**Phosphoglycerate kinase (VIT_19s0085g00380), Vitis vinifera**

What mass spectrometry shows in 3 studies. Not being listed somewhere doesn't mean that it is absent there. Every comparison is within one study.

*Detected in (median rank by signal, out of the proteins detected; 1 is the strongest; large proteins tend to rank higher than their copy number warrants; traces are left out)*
leaf (Vitis vinifera with Grapevine red blotch virus)  #6 of 3000 (1 study)
leaf  #6 of 2900 (1 study)
young leaf (Vitis vinifera with Grapevine red blotch virus)  #12 of 2400 (1 study)
young leaf  #13 of 2400 (1 study)
leaf petiole (Vitis vinifera with Grapevine red blotch virus)  #30 of 4000 (1 study)
leaf petiole  #31 of 3900 (1 study)
berry skin (Vitis vinifera with Vitis berlandieri with Vitis riparia)  #92 of 1000 (1 study)
berry mesocarp  #120 of 1400 (1 study)
berry skin  #160 of 1000 (1 study)
berry skin (Vitis vinifera with Vitis labrusca)  #210 of 820 (1 study)

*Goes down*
veraison vs pre-veraison [berry mesocarp of Niagara Rosada grapevine]: 1.9-fold (n=3)
post-veraison vs pre-veraison [berry mesocarp of Niagara Rosada grapevine]: 1.6-fold (n=3)